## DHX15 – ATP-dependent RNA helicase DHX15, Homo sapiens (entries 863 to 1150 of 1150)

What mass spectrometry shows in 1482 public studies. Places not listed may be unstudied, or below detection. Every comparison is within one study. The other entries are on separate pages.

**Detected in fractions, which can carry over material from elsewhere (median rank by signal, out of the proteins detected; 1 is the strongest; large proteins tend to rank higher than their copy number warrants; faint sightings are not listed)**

  U2OS cells, chromatin	rank 180 of 3600 (2 studies, 130 to 230)
  MDA-MB-231 cells, sheddome supernatant	rank 140 of 2100 (1 study)
  kidney organoids, extracellular matrix	rank 180 of 3500 (1 study)
  metastatic melanoma tissue, extracellular vesicles	rank 240 of 6000 (1 study)
  fetal cortex cerebroids, insoluble extracellular matrix fraction	rank 160 of 2500 (1 study)
  HCT116 cells, nucleus	rank 180 of 3100 (4 studies, 86 to 200)
  DiFi cells, extracellular nanoparticles	rank 120 of 1300 (1 study)
  Jurkat cells, nucleus	rank 140 of 1900 (1 study)
  keratinocytes, integrin adhesion complexes	rank 130 of 1500 (1 study)
  ARH-77 cells, cell surface	rank 170 of 2500 (1 study)
  KBM-7 cells, chromatin	rank 200 of 3200 (1 study)
  fibroblasts, nucleus	rank 290 of 6600 (1 study)
  MM.1S cells, cell surface	rank 190 of 2900 (1 study)
  HEK293 cells, nucleus	rank 130 of 1200 (1 study)
  fibroblasts, nucleus (Homo sapiens with Murine respirovirus)	rank 300 of 6600 (1 study)
  HL-60 cells, nucleus	rank 140 of 1300 (1 study)
  foreskin fibroblasts, nucleus	rank 250 of 4500 (1 study)
  HCT116 cells, cytoplasm	rank 220 of 3000 (2 studies, 150 to 280)
  trophectoderm stem cells, cell surface	rank 130 of 1000 (1 study)
  HEK293 cells, Sarkosyl-soluble fraction	rank 240 of 3300 (1 study)
  fetal cortex cerebroids, soluble ECM fraction	rank 220 of 2800 (1 study)
  virions (Zaire ebolavirus with Homo sapiens)	rank 240 of 3300 (1 study)
  RS4;11 cells, cell surface	rank 220 of 2600 (1 study)
  kidney organoids, cellular fraction	rank 280 of 4100 (1 study)
  MIHA cells, extracellular vesicles	rank 180 of 1800 (1 study)
  K562 cells, NP-40-soluble fraction	rank 330 of 5400 (1 study)
  HEK293T cells, microsomes	rank 360 of 6400 (1 study)
  HEK293T cells, FUS droplets	rank 220 of 2400 (1 study)
  L363 cells, cell surface	rank 250 of 3000 (1 study)
  Jurkat cells, extracellular vesicles	rank 250 of 3100 (2 studies, 90 to 410)
  fetal cortex cerebroids, cellular CHAPS-soluble fraction	rank 240 of 2700 (1 study)
  BEAS-2B cells, nucleus	rank 280 of 3600 (1 study)
  pancreatic cancer cell lines, cell surface	rank 280 of 3600 (1 study)
  fibroblasts, cytosol (Homo sapiens with Murine respirovirus)	rank 360 of 5900 (1 study)
  OE21 cells, culture medium	rank 170 of 1200 (1 study)
  H1299 cells, nuclear inclusions	rank 280 of 3300 (1 study)
  MDA-MB-231 cells, nucleus	rank 330 of 4600 (1 study)
  lung cancer cell lines, culture medium	rank 320 of 4100 (1 study)
  RT4 cells, amyloid fraction	rank 180 of 1300 (1 study)
  LAPC-4 cells, extracellular vesicles	rank 380 of 5600 (1 study)
  rhabdomyosarcoma cells, membranes	rank 350 of 4500 (1 study)
  U2OS cells, nucleus	rank 260 of 2300 (2 studies, 200 to 320)
  EBV B lymphoblastoid cells, cell surface	rank 280 of 2700 (1 study)
  HIPEC cells, extracellular vesicles (Homo sapiens with Human betaherpesvirus 5)	rank 260 of 2300 (1 study)
  NCI-H358 cells in decellularized lung scaffold, extracellular matrix extract (Homo sapiens with Rattus norvegicus)	rank 300 of 3000 (1 study)
  glioblastoma cells, mitochondria-associated membranes	rank 470 of 7500 (1 study)
  HEK293 cells, cytosol	rank 260 of 2200 (2 studies)
  primary NK cells, extracellular vesicles	rank 240 of 1700 (1 study)
  REH cells, nucleus	rank 210 of 1400 (1 study)
  pancreatic cancer cell lines, nucleus	rank 300 of 2800 (1 study)
  BLaER1 cells, chromatin	rank 400 of 4800 (1 study)
  colorectal cancer cell lines, culture medium	rank 370 of 4100 (1 study)
  engineered vascular tissue, ECM-enriched extract (guanidine)	rank 530 of 7800 (1 study)
  fibroblasts, cytosol	rank 470 of 6100 (1 study)
  brain microvessels, microvessels	rank 250 of 1600 (1 study)
  cancer-associated fibroblasts, culture medium	rank 400 of 4100 (1 study)
  AGS cells, extracellular vesicles (Homo sapiens with Helicobacter pylori)	rank 250 of 1600 (1 study)
  AMO-1 cells, cell surface	rank 330 of 2600 (3 studies, 240 to 390)
  MDA-MB-231 cells, culture medium	rank 340 of 2800 (2 studies, 300 to 390)
  HCT116 cells, nucleoli	rank 200 of 970 (1 study)
  PNT2 cells, membranes	rank 360 of 3000 (1 study)
  LoVo cells, extracellular vesicles	rank 290 of 2000 (1 study)
  IMR-90 cells, soluble fraction	rank 550 of 7100 (1 study)
  KG-1a cells, SMA-resistant membranes	rank 340 of 2700 (1 study)
  SH-SY5Y cells, cell surface	rank 320 of 2300 (1 study)
  pancreatic cancer cell lines, culture medium	rank 380 of 2900 (2 studies, 330 to 430)
  MHCCLM3 cells, extracellular vesicles	rank 270 of 1500 (1 study)
  KM12L4a cells, culture medium	rank 370 of 2700 (1 study)
  HT-1197 cells, amyloid fraction	rank 270 of 1500 (1 study)
  MDA-MB-468 cells, culture medium	rank 350 of 2400 (1 study)
  HEK293T cells, extracellular vesicles	rank 330 of 2100 (3 studies, 300 to 330)
  SUP-B15 cells, cell surface	rank 350 of 2300 (1 study)
  RPMI 8226 cells, cell surface	rank 390 of 2900 (2 studies, 330 to 450)
  REH cells, cell surface	rank 350 of 2300 (1 study)
  MHCC97L cells, extracellular vesicles	rank 280 of 1500 (1 study)
  HIPEC cells, extracellular vesicles	rank 350 of 2200 (1 study)
  HEK293T cells, REEP5-positive ER membrane vesicles	rank 450 of 3700 (1 study)
  NCI-H358 tumoroids, extracellular matrix extract	rank 380 of 2500 (1 study)
  HCT116 cells, mitochondria	rank 400 of 2700 (1 study)
  breast cancer bone metastatic cells, Dact1 condensates	rank 250 of 1100 (1 study)
  Huh7 cells, culture medium	rank 290 of 1400 (1 study)
  HEK293 cells, soluble fraction	rank 520 of 4300 (1 study)
  T128 cells, cell surface	rank 420 of 2800 (1 study)
  BEL-1 cells, cell surface	rank 390 of 2300 (1 study)
  KE-37 cells, centrosomes	rank 440 of 3000 (1 study)
  HL-60 cells, SMA-resistant membranes	rank 300 of 1400 (1 study)
  retina, extracellular vesicles	rank 300 of 1300 (1 study)
  KOPN-8 cells, cell surface	rank 390 of 2100 (1 study)
  BV-173 cells, cell surface	rank 420 of 2500 (1 study)
  brain microvascular endothelial cells, extracellular vesicles	rank 400 of 2200 (2 studies, 360 to 440)
  stomach, ultrafiltrate below 10 kDa	rank 350 of 1700 (1 study)
  HCT116 cells, extracellular vesicles	rank 370 of 1800 (1 study)
  HD-MB03 cells, nucleus	rank 400 of 2200 (1 study)
  HBEC34-KT cells, culture medium	rank 620 of 5000 (1 study)
  pancreatic cancer cells, culture medium	rank 320 of 1300 (1 study)
  HEK293F cells, cytoplasm	rank 660 of 5700 (1 study)
  A549 cells, nucleus	rank 340 of 1500 (1 study)
  COLO 205 cells, extracellular vesicles	rank 400 of 2100 (1 study)
  PC-3 cells, extracellular vesicles	rank 540 of 3600 (1 study)
  IMR-90 cells, insoluble fraction	rank 770 of 7300 (1 study)
  SK-BR-3 cells, membranes	rank 450 of 2500 (1 study)
  retina, lysis buffer extract	rank 600 of 4400 (1 study)
  HCT116 cells, membranes	rank 510 of 3100 (2 studies, 260 to 760)
  HEK293 cells, exported nanoparticle-condensate complexes	rank 460 of 2500 (1 study)
  16HBE14o- cells, microvesicles	rank 570 of 3800 (1 study)
  HCT116 cells, culture medium	rank 460 of 2400 (2 studies, 420 to 500)
  SEM cells, cell surface	rank 460 of 2400 (1 study)
  NGP cells, plasma membrane	rank 710 of 5500 (1 study)
  MIA PaCa-2 cells, membranes	rank 470 of 2300 (1 study)
  HEK293 cells, nucleoplasm	rank 600 of 3700 (2 studies, 290 to 910)
  MCF-7 cells, extracellular vesicles	rank 470 of 2100 (3 studies, 370 to 480)
  TOM-1 cells, cell surface	rank 490 of 2300 (1 study)
  iPSC-derived cardiac fibroblast matrix, decellularized extracellular matrix	rank 780 of 5700 (1 study)
  LNCaP cells, extracellular vesicles	rank 640 of 3800 (1 study)
  HEK293F cells, cytosol	rank 560 of 2900 (1 study)
  angular gyrus, sarkosyl-insoluble fraction	rank 910 of 7500 (1 study)
  AC16 cells, extracellular vesicles	rank 480 of 2000 (1 study)
  MEG-01 cells, secretome	rank 520 of 2300 (1 study)
  pancreatic cancer stem cells, culture medium	rank 410 of 1400 (1 study)
  AGS cells, extracellular vesicles	rank 420 of 1400 (1 study)
  LS1034 cells, culture medium	rank 840 of 5700 (1 study)
  U937 cells, culture medium	rank 530 of 2100 (1 study)
  fibroblasts, culture medium	rank 480 of 1700 (1 study)
  PC-3 cells, membranes	rank 780 of 4600 (1 study)
  SW480 cells, extracellular vesicles	rank 520 of 2000 (1 study)
  hippocampus, lysis buffer extract	rank 790 of 4300 (1 study)
  foreskin fibroblasts, cytoplasm	rank 920 of 5900 (1 study)
  cerebral cortex, microvessels	rank 940 of 6100 (1 study)
  RKO cells, culture medium	rank 560 of 2200 (1 study)
  HT-29 cells, extracellular vesicles	rank 580 of 2300 (1 study)
  myeloma plasma cells, cell surface	rank 560 of 2000 (1 study)
  NCCIT cells, membranes	rank 730 of 3400 (1 study)
  MOLM-14 cells, extracellular vesicles	rank 670 of 2800 (1 study)
  MDA-MB-231 cells, extracellular vesicles	rank 560 of 2000 (2 studies, 520 to 610)
  COLO 205 cells, culture medium	rank 600 of 2200 (1 study)
  retina, RIPA buffer extract	rank 860 of 4600 (1 study)
  HEK293F cells, sucrose cushion pellet	rank 580 of 2000 (1 study)
  BEAS-2B cells, cytoplasm	rank 830 of 3800 (1 study)
  HNSCC cell lines, culture medium	rank 760 of 3000 (1 study)
  PANC-1 cells, culture medium	rank 760 of 2800 (1 study)
  fibroblasts, organelles	rank 1200 of 6700 (1 study)
  HUVEC, culture medium	rank 810 of 3100 (1 study)
  Expi293F cells, extracellular vesicles	rank 790 of 2900 (1 study)
  K562 cells, lysosomes	rank 910 of 3700 (1 study)
  HEK293 cells, mitochondria	rank 1200 of 6900 (3 studies, 1100 to 1700)
  K562 cells, lysosomal insoluble fraction	rank 920 of 3600 (1 study)
  MDA-MB-231 cells, cytosol	rank 1000 of 4200 (1 study)
  liver, low-speed pellet	rank 960 of 3600 (1 study)
  A549 cells, early endosomes (Homo sapiens with Influenza A virus)	rank 1400 of 7400 (1 study)
  engineered vascular tissue, soluble extract	rank 1500 of 8100 (1 study)
  fibroblasts, organelles (Homo sapiens with Murine respirovirus)	rank 1400 of 6700 (1 study)
  vascular smooth muscle cells, extracellular vesicles	rank 1100 of 3900 (1 study)
  bronchial epithelial cells, mucus	rank 1100 of 4000 (1 study)
  16HBE14o- cells, microvesicles (Homo sapiens with Mycobacteroides abscessus)	rank 1200 of 4500 (1 study)
  neuroblastoma xenograft, plasma membrane	rank 1300 of 4400 (1 study)
  NLF cells, plasma membrane	rank 1300 of 4300 (1 study)
  A549 cells, late endosomes (Homo sapiens with Influenza A virus)	rank 1700 of 7200 (1 study)

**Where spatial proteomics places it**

  nucleus	NCI-H1568 cells, NCI-H1975 cells, NCI-H2009 cells, NCI-H727 cells, MRC-5 cells, U2OS cells, liver, HEK293 cells, SGBS adipocytes, SGBS preadipocytes, THP-1 cells, iNeurons, HCT116 cells

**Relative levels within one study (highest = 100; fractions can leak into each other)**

  induced pluripotent stem cells 100, embryoid bodies 92, foreskin fibroblasts 47
  embryonic stem cells 100, embryoid bodies 86, foreskin fibroblasts 56
  RS4;11 cells cell surface 100, EBV B lymphoblastoid cells cell surface 73, REH cells cell surface 63, SUP-B15 cells cell surface 55, down to TOM-1 cells cell surface 38
  HL-60 cells 100, U-937 cells 99, NB4 cells 93, PL-21 cells 93, down to KG-1 cells 49
  SK-MEL-1 cells 100, A375 cells 82, RPMI-7951 cells 57, SK-MEL-3 cells 53, down to SH-4 cells 49
  SU.86.86 cells 100, KYSE-270 cells 75, TT cells 54, COR-L24 cells 41
  PL45 cells 100, AsPC-1 cells 56, MIA PaCa-2 cells 56, Hs 766T cells 45
  embryonic stem cells 100, 2102Ep cells 90, foreskin fibroblasts 43
  PNT2 cells membranes 100, SK-BR-3 cells membranes 72, Caco-2 cells membranes 11
  induced pluripotent stem cells 100, iPSC-derived endothelial cells 34, HUVEC 28
  stromal vascular fraction 100, white adipose tissue 42, adipocytes 29
  Huh7 cells 100, Hep3B cells 94, SNU-182 cells 76, HLF cells 71, down to SNU-387 cells 31
  Jurkat cells 100, SK-MEL-2 cells 83, BLM cells 75, MCF7 cells 64, down to NCI-H2030 cells 48
  H929 cells extracellular vesicles 100, MM.1S cells extracellular vesicles 22, U266 cells extracellular vesicles 8
  Panc 10.05 cells 100, HPAC cells 69, AsPC-1 cells 65, SW1990 cells 55, down to PANC-1 cells 47
  Huh7 cells 100, Hep3B cells 94, PH5CH-LTm cells 82, PH5CM-LTb1 cells 80, down to SNU-387 cells 31
  astrocytes membranes 100, GIN28 cells membranes 100, GIN8 cells membranes 76, GIN31 cells membranes 50
  PANC-1 cells 100, PANC-1 and stellate cell co-culture 82, pancreatic stellate cells 31
  fractions of neural stem cells: nucleus 100, whole 49, cytosol 45
  fractions of MDA-MB-231 cells: small extracellular vesicles 100, blebbisomes 30, large extracellular vesicles 26, motile vesicles 18

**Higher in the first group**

  sorted CD14++CD16- classical blood monocytes of adults | ARDS vs healthy control | 1.7-fold (n=4)
  surgically resected breast tissue from patients with triple-negative breast cancer | triple-negative breast tumor vs matched adjacent non-tumor tissue | 1.6-fold (n=9)
  extracellular vesicles isolated from the interstitium of human colon tissue | colon tumour vs non-tumour mucosa | 2-fold (n=10)
  formalin-fixed paraffin-embedded tissue from colorectal cancer patients | primary colorectal cancer tumour vs normal colon tissue | 1.5-fold (n=16)
  colorectal adenocarcinoma tissue of colorectal cancer patients vs colonic mucosa of colorectal cancer patients | colorectal adenocarcinoma vs matched benign colonic mucosa | 1.9-fold (n=15)
  hepatic progenitor cells (day 9 of differentiation) derived from human embryonic stem cells | HNF4A DNA-binding domain deletion vs wild type, at day 9 | 1.9-fold (n=4)
  immature hepatocytes (day 16 of differentiation) derived from human embryonic stem cells | HNF4A DNA-binding domain deletion vs wild type, at day 16 | 2.1-fold (n=4)
  human induced pluripotent stem cells 201B7 vs human dermal fibroblasts HDF1388 in culture | iPSC 201B7 vs parental dermal fibroblasts | 1.9-fold (n=3)
  infrarenal abdominal aorta tissue from human adults | aneurysm tissue without thrombus vs control aorta | 2.3-fold (n=5)
  small extracellular vesicles from the supernatant of human iPSC-derived astrocytes | JC polyomavirus infection (day 21) vs mock infection | quantified only in JCPyV D21 (n=4)
  liver tissue from patients with hepatocellular carcinoma | hepatocellular carcinoma tumor vs adjacent non-tumor tissue | 1.6-fold (n=124)
  surgically resected lung tissue from lung adenocarcinoma patients | lung adenocarcinoma vs matched adjacent normal lung | 3.6-fold (n=22)
  extracellular vesicles secreted by human MOLM-14 acute myeloid leukemia cells | 100 nM crenolanib vs DMSO control | 1.4-fold (n=3)
  extracellular vesicles secreted by human MOLM-14 acute myeloid leukemia cells | 10 nM crenolanib plus 50 nM HPI-1 vs DMSO control | 1.3-fold (n=3)
  formalin-fixed paraffin-embedded pancreas tissue from people | pancreatoblastoma vs normal | 1.6-fold (n=9)
  full-thickness skin biopsies from leg wounds of healthy older adults | 7 days after wounding vs 1 day after wounding | 1.3-fold (n=14)
  laser-microdissected grey matter of temporal cortex from human post-mortem brain | semantic dementia vs non-demented controls | 1.8-fold (n=22)
  formalin-fixed paraffin-embedded testis biopsies from men with azoospermia | hypospermatogenesis vs obstructive azoospermia with normal spermatogenesis | 1.8-fold (n=9)
  formalin-fixed paraffin-embedded testis biopsies from men with azoospermia | Sertoli cell only syndrome vs obstructive azoospermia with normal spermatogenesis | 2-fold (n=9)
  culture supernatant of human U937 cells | TNF plus Smac mimetic plus IDN-6556 (3 h) vs untreated | 2-fold (n=4)
  culture supernatant of human U937 cells | TNF plus Smac mimetic plus IDN-6556 (7 h) vs untreated | 1.7-fold (n=4)

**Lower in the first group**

  extracellular vesicles isolated from human amniotic fluid | term vs second trimester gestation | 1.6-fold (n=6)
  primary B cells isolated from human peripheral blood and cultured | EBV infection (7 days) vs uninfected | 1.5-fold (n=3)
  primary B cells isolated from human peripheral blood and cultured | EBV infection (14 days) vs uninfected | 1.6-fold (n=3)
  primary B cells isolated from human peripheral blood and cultured | EBV infection (28 days) vs uninfected | 1.5-fold (n=3)
  10-week cortical organoids differentiated from human induced pluripotent stem cells vs human induced pluripotent stem cells (UCLiOO017-A-1 line) | cortical organoids (IDMA medium) vs undifferentiated iPSCs | 1.8-fold (n=3)
  human neocortex-derived neuroepithelial stem cell cultures | 120 days of differentiation vs undifferentiated stem cells | 1.6-fold (n=2)
  conditioned medium of human DiFi colorectal cancer cells | 3D bioreactor vs 2D plate culture, exomeres | 2.9-fold (n=3)
  conditioned medium of human DiFi colorectal cancer cells | 3D bioreactor vs 2D plate culture, supermeres | quantified only in Supermere 2D (n=3)
  urea-soluble insoluble fraction of human HEK293 cells transfected with huntingtin exon 1 constructs | Httex1 72Q vs Httex1 16Q | 1.9-fold (n=3)
  human induced pluripotent stem cells undergoing hepatogenic differentiation | day 12 of hepatogenic differentiation vs day 0 undifferentiated | 1.9-fold (n=4)
  human induced pluripotent stem cells undergoing hepatogenic differentiation | day 12 of HC3X differentiation vs day 0 undifferentiated | 2.4-fold (n=4)
  human induced pluripotent stem cells undergoing hepatogenic differentiation | day 20 of HC3X differentiation vs day 0 undifferentiated | 2.3-fold (n=4)
  human hTERT RPE-1 retinal pigment epithelial cells | ionizing radiation-induced senescence vs proliferating cells | 2.5-fold (n=4)
  human iPSC-derived NGN2-induced glutamatergic neurons | differentiation time point 10 vs time point 1 | 2.1-fold (n=2)
  H9 human embryonic stem cells differentiating into induced neurons by NGN2 induction | day 8 vs day 0 of neuronal differentiation | 1.7-fold (n=2)
  H9 human embryonic stem cells differentiating into induced neurons by NGN2 induction | day 10 vs day 0 of neuronal differentiation | 1.5-fold (n=2)
  H9 human embryonic stem cells differentiating into induced neurons by NGN2 induction | day 12 vs day 0 of neuronal differentiation | 1.4-fold (n=2)
  human iPSC-derived NGN2-induced glial-free excitatory neurons (igNeurons) differentiated from iPSCs | 9 days of differentiation vs undifferentiated iPSCs | 2.2-fold (n=3)
  human iPSC-derived NGN2-induced glial-free excitatory neurons (igNeurons) differentiated from iPSCs | day 40 neurons vs undifferentiated iPSCs | 5.2-fold (n=3)
  human iPSC-derived cardiomyocytes | day 60 vs day 5 of maturation, wild type | 2.3-fold (n=3)
  human iPSC-derived endothelial cells vs human induced pluripotent stem cells | iPSC-derived endothelial cells (day 21) vs undifferentiated iPSCs | 2.6-fold (n=3)
  human induced pluripotent stem cells differentiated into keratinocytes in culture | day 17 of differentiation vs day 0 | 1.7-fold (n=5)
  human KOLF2.1J iPSCs differentiated into neurons in culture | day 14 of neuronal differentiation vs undifferentiated iPSCs | 1.9-fold (n=5)
  human KOLF2.1J iPSCs differentiated into neurons in culture | day 21 of neuronal differentiation vs undifferentiated iPSCs | 1.9-fold (n=5)
  human KOLF2.1J iPSCs differentiated into neurons in culture | day 28 of neuronal differentiation vs undifferentiated iPSCs | 2.1-fold (n=5)
  human Ff-I01 iPSCs differentiated into hepatocyte-like cells in 2D culture | day 11 of differentiation vs day 0 iPSCs | 1.4-fold (n=3)
  human Ff-I01 iPSCs differentiated into hepatocyte-like cells in 2D culture | day 13 of differentiation vs day 0 iPSCs | 1.8-fold (n=3)
  human Ff-I01 iPSCs differentiated into hepatocyte-like cells in 2D culture | day 17 of differentiation vs day 0 iPSCs | 2.2-fold (n=2)
  human Ff-I01 iPSCs differentiated into hepatocyte-like cells in 2D culture | day 21 of differentiation vs day 0 iPSCs | 2.2-fold (n=3)
  human jejunal enteroids derived from adult stem cells | apical-out suspension culture vs Matrigel culture, both in differentiation medium for 6 days | 1.8-fold (n=4)
  lysosomes isolated by Lyso-IP from human K562 CRISPRi cells (total lysosomal extract) | MYLIP knockdown vs non-targeting control | 1.3-fold (n=3)
  lysosomes isolated by Lyso-IP from human K562 CRISPRi cells (total lysosomal extract) | ATP6V1E1 knockdown vs non-targeting control | 2.7-fold (n=3)
  monocyte-derived myeloid cells from healthy human blood donors vs monocytes from healthy human blood donors | M2 macrophages vs monocytes | 1.6-fold (n=3)
  human MDA-MB-231 breast cancer cells | palbociclib (7 days) vs DMSO, in serum-containing medium | 1.8-fold (n=2)
  human MDA-MB-231 breast cancer cells | palbociclib (7 days) vs DMSO, serum-free medium for the last 24 h | 1.6-fold (n=3)
  serum-free culture medium of human MDA-MB-231 breast cancer cells | palbociclib (7 days) vs DMSO | 1.3-fold (n=3)
  WHO grade I meningioma tumour tissue from patients | formalin-fixed paraffin-embedded vs fresh frozen preservation | 1.9-fold (n=8)
  primary human myotubes differentiated in culture from skeletal muscle myoblasts in serum-free medium | day 10 vs day 1 of differentiation, with IGF1 | 1.8-fold (n=4)
  human OV231 ovarian cancer cells | wheldone (1 µM, 24 h) vs DMSO | 1.5-fold (n=3)
  human PC3 prostate cancer cells vs human RWPE-1 benign prostate epithelial cells | PC3 prostate cancer cells vs benign RWPE-1 cells, both in MEM | 1.6-fold (n=3)
  human ReNcell neural stem cells differentiated into neurons | day 3 vs day 0 of neuronal induction, 2D culture | 1.3-fold (n=2)
  human ReNcell neural stem cells differentiated into neurons | day 8 vs day 0 of neuronal induction, 2D culture | 1.4-fold (n=2)
  human ReNcell neural stem cells differentiated into neurons | day 18 vs day 0 of neuronal induction, 2D culture | 1.6-fold (n=2)
  in vitro differentiated human SGBS adipocytes | 10 µM TBBPA vs DMSO (4 days) | 1.5-fold (n=4)
  in vitro differentiated human SGBS adipocytes | 10 µM TCBPA vs DMSO (4 days) | 1.9-fold (n=4)
  in vitro differentiated human SGBS adipocytes | 10 µM TBBPA vs DMSO (8 days) | 1.5-fold (n=4)
  in vitro differentiated human SGBS adipocytes | 10 µM TCBPA vs DMSO (8 days) | 2-fold (n=4)
  human SH-SY5Y neuroblastoma cells | differentiated vs undifferentiated, wild type | 1.6-fold (n=3)
  human SUM159 breast cancer cells | MZ1-resistant vs parental | 1.5-fold (n=4)
  culture supernatant of human THP-1 cells | TNF plus cycloheximide (4 h) vs before treatment | 2.9-fold (n=4)
  human WI-38 fibroblast cells | aging vs control | 2.1-fold

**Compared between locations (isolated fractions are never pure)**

  Homo sapiens | embryonal carcinoma cells vs foreskin fibroblasts | 2.2-fold higher (n=3)
  Homo sapiens | primary adipocytes vs stromal vascular fraction | 3.5-fold lower (n=7)
  archival FFPE triple-negative breast cancer tissue, laser-microdissected cellular neighborhoods | immune-enriched vs tumor-enriched cellular neighborhood | 1.5-fold lower (n=4)
  Homo sapiens | cancer-associated fibroblasts vs cancer cell lines | 1.6-fold lower (n=3)
  cortical brain tissue of healthy adult humans | isolated cerebral vessels vs bulk cortical tissue | 2.4-fold higher (n=4)
  Homo sapiens cultured cells | nucleus vs cytoplasm in mock-infected cells | 7.8-fold higher (n=4)
  Homo sapiens | cultured fibroblasts vs cultured keratinocytes | 2.3-fold lower (n=5)
  conditioned medium of human DiFi colorectal cancer cells | supermeres vs extracellular vesicle pellet, 2D culture | 2.7-fold lower (n=3)
  conditioned medium of human DiFi colorectal cancer cells | supermeres vs extracellular vesicle pellet, 3D culture | quantified only in EV pellet 3D (n=3)
  Homo sapiens | embryonic stem cells vs foreskin fibroblasts | 2.4-fold higher (n=3)
  laser-capture microdissected formalin-fixed lung tissue from humans | epithelium overlying fibroblastic foci vs IPF alveoli | 2.3-fold higher (n=11)
  Homo sapiens | fibroblasts vs iPSCs | 2.1-fold lower (n=3)
  Homo sapiens | foreskin fibroblasts vs H9 embryonic stem cells | 1.6-fold lower (n=3)
  Homo sapiens | foreskin fibroblasts vs HS980 embryonic stem cells | 1.8-fold lower (n=3)
  Homo sapiens foreskin fibroblasts | nuclear vs cytoplasmic fraction, mock-infected | 4.9-fold higher (n=3)
  Homo sapiens HEK293F cells | nuclear fraction vs cytoplasmic fraction | 4.8-fold higher (n=4)
  human HEK293T cells expressing cleavable epitope-tagged SEC61b | microsomes vs cell lysate | 1.5-fold higher (n=3)
  Homo sapiens | HT-29 cells vs iPSCs | 1.5-fold lower (n=3)
  Homo sapiens | HUVECs vs iPSCs | 3.2-fold lower (n=3)
  Homo sapiens iPSC-derived cortical neurons | neurites vs somata, wild-type ZNF804A | 2.2-fold lower (n=5)
  sorted cells of the IDH1-mutant astrocytoma-derived line LGG275 after growth factor withdrawal | CD44-negative GLAST-negative oligodendrocyte-like cells vs CD44-positive GLAST-positive astrocyte-like cells | 1.8-fold higher (n=3)
  Homo sapiens | liver sinusoidal endothelial cells vs hepatocytes | 2.2-fold higher (n=3)
  Homo sapiens | low-density vs normal-density neutrophils, both from G-CSF-treated donors | 1.9-fold higher (n=6)
  extracellular vesicles from human MDA-MB-231 breast cancer cells | MoVes vs small EVs | 5.4-fold lower (n=3)
  human neural stem cells | nucleus vs whole cell input | 2-fold higher (n=4)
  human neural stem cells | nucleus vs cytosol | 2.2-fold higher (n=4)
  Homo sapiens | stroma vs tumor epithelium | 3.7-fold lower (n=15)
  Homo sapiens | PC3 vs 22RV1 cells, both vehicle controls in full medium | 1.7-fold higher (n=2)
  human SW480 colorectal cancer cells | small extracellular vesicles vs cell lysate | 55-fold lower (n=3)
  human SW480 colorectal cancer cells | small membrane-bound remnants vs cell lysate | 4.1-fold lower (n=3)
  human SW620 colorectal cancer cells | large extracellular vesicles vs cell lysate | 57-fold lower (n=3)
  human SW620 colorectal cancer cells | small membrane-bound remnants vs cell lysate | 5-fold lower (n=3)
  Homo sapiens | whole adipose tissue vs stromal vascular fraction | 2.3-fold lower (n=7)

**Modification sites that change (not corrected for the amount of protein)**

  S15 phosphorylation (O43143): human BL-2 Burkitt lymphoma cells | 30 min anti-IgM stimulation vs unstimulated, both with DMSO solvent | 2.3-fold lower (n=2)
  S15 phosphorylation (O43143): human BT-474 cells | 10% serum (10 min) vs untreated | 1.8-fold higher (n=4)
  S37 phosphorylation (O43143): human PANC-1 pancreatic carcinoma cells | vvDD-IL2 vaccinia virus infection vs mock | 1.4-fold higher (n=4)
  T65 phosphorylation (O43143): human HaCaT cells | 10% serum (10 min) vs untreated | 4.7-fold higher (n=4)
  Y13 phosphorylation (O43143): human BL-2 Burkitt lymphoma cells | 30 min anti-IgM stimulation vs unstimulated, both with DMSO solvent | 1.7-fold higher (n=2)